## I79_021945 (Pre-mRNA-processing factor 19), Cricetulus griseus [G3IE04]

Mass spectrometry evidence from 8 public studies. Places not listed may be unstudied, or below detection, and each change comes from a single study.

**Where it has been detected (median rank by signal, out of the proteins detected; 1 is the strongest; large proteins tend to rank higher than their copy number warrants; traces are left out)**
- CHO-K1GS cells: #210 of 4700 (1 study)
- CHO-K1 cells: #370 of 3000 (5 studies, 230 to 890)
- CHO cells: #360 of 1100 (1 study)

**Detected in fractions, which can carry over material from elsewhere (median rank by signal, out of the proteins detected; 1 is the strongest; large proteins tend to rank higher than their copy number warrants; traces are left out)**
- CHO cells, subcellular fractions pooled: #610 of 4600 (1 study)
- CHO cells, culture medium: #410 of 1400 (1 study)

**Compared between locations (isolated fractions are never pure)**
- small extracellular vesicles vs microvesicles, late death phase [Cricetulus griseus CHO-K1 cells]: quantified only in EV late death (n=2)
- small extracellular vesicles vs soluble host cell protein, late death phase [Cricetulus griseus CHO-K1 cells]: quantified only in EV late death (n=2)